## LOC100785976 Uncharacterized protein in Glycine max [I1JYI8]

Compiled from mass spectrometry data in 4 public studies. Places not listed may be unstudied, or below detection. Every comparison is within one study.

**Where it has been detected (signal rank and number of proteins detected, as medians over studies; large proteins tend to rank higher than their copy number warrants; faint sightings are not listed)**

tofu [#300 of 1300 (1 study)]
root [#650 of 5500 (1 study)]
tempeh (microbial community with Glycine max) [#320 of 1100 (1 study)]
seed [#1000 of 3500 (1 study)]
radicle [#1400 of 3100 (1 study)]